# PDE8A, High affinity cAMP-specific and IBMX-insensitive 3',5'-cyclic phosphodiesterase 8A in Homo sapiens

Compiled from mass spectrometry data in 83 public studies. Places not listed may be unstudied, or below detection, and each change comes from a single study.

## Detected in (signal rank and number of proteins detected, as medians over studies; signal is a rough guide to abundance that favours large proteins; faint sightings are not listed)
- NCI-H2030 cells  #1400 of 6200 (1 study)
- LM2 cells  #2500 of 7400 (1 study)
- hCMEC/D3 cells  #1700 of 3200 (1 study)
- MelJuso cells  #1800 of 3400 (1 study)
- SK-MEL-28 cells  #3900 of 11000 (1 study)
- A549 cells (Homo sapiens with Simian adenovirus Y25 with Severe acute respiratory syndrome coronavirus 2)  #3100 of 6400 (1 study)
- sperm  #2800 of 5000 (3 studies, 1600 to 3500)
- A549-hACE2 cells  #3600 of 6700 (1 study)
- A549-hACE2 cells (Homo sapiens with Severe acute respiratory syndrome coronavirus 2)  #3700 of 6700 (1 study)
- kidney  #3700 of 6400 (1 study)
- white matter  #3900 of 6900 (1 study)
- BT-20 cells  #4200 of 8100 (1 study)
- A549 cells (Homo sapiens with Influenza A virus)  #4500 of 8800 (2 studies, 3100 to 5900)
- Huh7 cells  #4800 of 9800 (3 studies, 4300 to 5700)
- 1321N1 cells  #5100 of 11000 (1 study)
- KBM-7 cells  #4400 of 7500 (1 study)
- MCF10A cells  #3800 of 5600 (1 study)
- blood outgrowth endothelial cells  #4700 of 8300 (1 study)
- A549-ACE2 cells (Homo sapiens with Severe acute respiratory syndrome coronavirus 2)  #4100 of 6000 (2 studies, 3900 to 4300)
- HEK293 cells  #5300 of 10000 (2 studies, 4100 to 6500)
- A549 cells  #4600 of 7400 (10 studies, middle half 4100 to 5000)
- kidney tubulointerstitium  #4400 of 6800 (1 study)
- HAP1 cells  #4600 of 7100 (5 studies, 4000 to 5800)
- HT-1080 cells  #5100 of 8500 (2 studies, 4800 to 5400)
- endothelial colony forming cells  #5000 of 8300 (1 study)
- A549-ACE2 cells  #4400 of 6300 (1 study)
- MCF7 cells  #5200 of 8600 (3 studies, 4100 to 6100)
- Huh7 cells (Homo sapiens with MERS coronavirus)  #4600 of 6900 (1 study)
- liver endothelial cells  #5200 of 8400 (1 study)
- KM12C cells  #4700 of 6800 (1 study)
- LS180 cells  #6000 of 11000 (1 study)
- HepG2 cells  #5200 of 8200 (4 studies, 2700 to 5900)
- MDA-MB-468 cells  #6200 of 11000 (1 study)
- lung endothelial cells  #5500 of 8500 (1 study)
- SU.86.86 cells  #5400 of 7900 (1 study)
- kidney endothelial cells  #5700 of 8500 (1 study)
- cardiac endothelial cells  #5700 of 8400 (1 study)
- PSN1 cells  #6000 of 8900 (1 study)
- HCT116 cells  #6800 of 11000 (1 study)

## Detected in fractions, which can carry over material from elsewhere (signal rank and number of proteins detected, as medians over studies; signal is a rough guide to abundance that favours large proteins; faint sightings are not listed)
- MCF-12F cells, mitochondria  #270 of 2100 (1 study)
- T47D cells, mitochondria  #330 of 2100 (1 study)
- MDA-MB-231 cells, mitochondria  #350 of 2100 (1 study)
- urine, extracellular vesicles  #420 of 1500 (1 study)
- A549 cells, early endosomes (Homo sapiens with Influenza A virus)  #1100 of 7400 (1 study)
- A549 cells, late endosomes (Homo sapiens with Influenza A virus)  #1100 of 7200 (1 study)

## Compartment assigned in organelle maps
- plasma membrane  NCI-H322 cells, U251 cells, HEK293 cells, SGBS preadipocytes

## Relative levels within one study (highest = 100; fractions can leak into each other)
- thyroid cancer cells 100, autonomic ganglia cancer cell lines 60, bone cancer cell lines 58, upper aerodigestive tract cancer cell lines 51, down to haematopoietic and lymphoid cancer cell lines 22
- HCC1569 cells 100, MCF7 cells 85, HCC1187 cells 59, HCC70 cells 56, down to BT-549 cells 43
- SUM149PT cells 100, MCF7 cells 94, BT-20 cells 71, HCC38 cells 53, down to T47D cells 37
- SUM185PE cells 100, HCC1599 cells 79, HCC2157 cells 54, BT-549 cells 54, down to MDA-MB-453 cells 42
- MHH-CALL-2 cells 100, HAL-01 cells 94, 697 cells 92, MHH-CALL-3 cells 81, down to MOLT-13 cells 19

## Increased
- differentiated cells vs stem cells — differentiated epithelial cells of human colon organoids grown in vitro vs stem cells of human colon organoids grown in vitro — 2.3x (n=3)
- gefitinib-resistant HCC827/GR vs parental HCC827 — human HCC827 lung adenocarcinoma cells — quantified only in GR resistant (n=3)
- day 1 vs day 0 of neuronal differentiation — H9 human embryonic stem cells differentiating into induced neurons by NGN2 induction — 1.5x (n=2)
- day 2 vs day 0 of neuronal differentiation — H9 human embryonic stem cells differentiating into induced neurons by NGN2 induction — 3.1x (n=2)
- day 4 vs day 0 of neuronal differentiation — H9 human embryonic stem cells differentiating into induced neurons by NGN2 induction — 5.1x (n=2)
- day 6 vs day 0 of neuronal differentiation — H9 human embryonic stem cells differentiating into induced neurons by NGN2 induction — 4.4x (n=2); this study has 3 more such comparisons
- MALAT1 knockdown vs negative control — human LM3 hepatocellular carcinoma cells — quantified only in MALAT1 knockdown (n=3)
- STARD7 shRNA knockdown vs control shRNA — human MCF7 breast cancer cells — 1.5x (n=3)
- long-term estrogen deprivation vs parental regular medium — human MCF7 breast cancer cells — 4x (n=3)
- palbociclib (7 days) vs DMSO, in serum-containing medium — human MDA-MB-231 breast cancer cells — 1.8x (n=2)
- palbociclib (7 days) vs DMSO, serum-free medium for the last 24 h — human MDA-MB-231 breast cancer cells — 1.6x (n=3)
- rosiglitazone vs DMSO (4 days) — in vitro differentiated human SGBS adipocytes — 1.6x (n=4)
- BCH-HSP-C01 vs DMSO vehicle, in AP4B1 knockout cells — retinoic acid-differentiated human SH-SY5Y neuroblastoma cells — quantified only in KO C01 (n=6)

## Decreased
- covalent PIN1 inhibitor CL41 vs DMSO — cultured human cells — 1.5x (n=2)
- COX6B1 knockout vs wild type — human HEK293 cells — 1.6x (n=3)
- NDUFAF4 knockout vs wild type — human HEK293T cells — 3.2x (n=3)
- NCGC-6782 (1 µM, 24 h) vs DMSO — human HT-1080 cells — 3x (n=4)
- DMAG-17 (3 days) vs untreated — proliferative early-passage human IMR90 lung fibroblasts — 1.6x (n=3)
- chronic BRAF-inhibitor resistant vs parental, both DMSO-treated — human K029A melanoma cells — 2.1x (n=3)
- day 3 vs day 0 of neuronal induction, 2D culture — human ReNcell neural stem cells differentiated into neurons — 1.4x (n=2)
- day 8 vs day 0 of neuronal induction, 2D culture — human ReNcell neural stem cells differentiated into neurons — 2.4x (n=2)
- day 18 vs day 0 of neuronal induction, 2D culture — human ReNcell neural stem cells differentiated into neurons — 1.5x (n=2)
- 10 µM TBBPA vs DMSO (8 days) — in vitro differentiated human SGBS adipocytes — 2.3x (n=4)
- 10 µM TCBPA vs DMSO (8 days) — in vitro differentiated human SGBS adipocytes — 1.8x (n=4)
- doxycycline withdrawal for 6 days vs doxycycline maintained for 6 days — human TREx-293 cells with conditional Ku70 knockout (endogenous Ku70 knocked out, Ku70-HA expressed under doxycycline control) — 8x (n=3)

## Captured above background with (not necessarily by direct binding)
- CD9-TurboID vs cytosolic TurboID, 30 min biotin — streptavidin pull-downs of biotinylated proteins from CD9-knockout human A549 lung epithelial cells — quantified only in CD9 uninfected 30 min (n=3)
- CD9-TurboID vs cytosolic TurboID, 60 min biotin — streptavidin pull-downs of biotinylated proteins from CD9-knockout human A549 lung epithelial cells — quantified only in CD9 uninfected 60 min (n=3)
- CD9-TurboID vs cytosolic TurboID, 240 min biotin — streptavidin pull-downs of biotinylated proteins from CD9-knockout human A549 lung epithelial cells — quantified only in CD9 uninfected 240 min (n=3)
- LYN-miniTurbo pull-down vs GFP-miniTurbo, both DMSO — streptavidin pull-downs of miniTurbo proximity labelling in human Flp-In T-REx 293 cells — 3.6x (n=3)
- NS2A BioID vs negative control — BioID proximity-labelled proteins from human T-REx HEK293 cells — 16x (n=3)
- NS4B BioID vs negative control — BioID proximity-labelled proteins from human T-REx HEK293 cells — 9.5x (n=4)

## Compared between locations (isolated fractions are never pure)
- blood outgrowth endothelial cells vs umbilical vein endothelial cells, both untreated — Homo sapiens — 1.9x higher (n=3)

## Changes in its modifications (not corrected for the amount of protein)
- K102 acetylation (O60658): HDAC3 knockout with catalytically inactive HDAC3 vs wild type — human HAP1 cells — 1.5x lower (n=3)
- S359 phosphorylation (O60658): ZNF217 knockout vs wild type — human RC-K8 lymphoma cell clones — 2x lower (n=4)
- S429 phosphorylation (O60658): 30 min anti-IgM stimulation vs unstimulated, both with DMSO solvent — human BL-2 Burkitt lymphoma cells — 2.1x higher (n=2)
- S457 phosphorylation (O60658): Salmonella infection (30 min) vs uninfected — human HCT116 cells — 1.7x higher (n=3)
- S457 phosphorylation (O60658): glucagon vs vehicle — human hepatocellular carcinoma cells, phosphopeptide-enriched — 2.4x higher (n=4)
- S457 phosphorylation (O60658): differentiated adipocytes (solvent) vs preadipocytes — differentiated human SGBS adipocytes at day 12 vs human SGBS preadipocytes — 1.6x higher (n=4)
- S59 phosphorylation (O60658): HBSS starvation (1 h) vs fed DMEM — human A549 cells — 2.6x higher (n=6)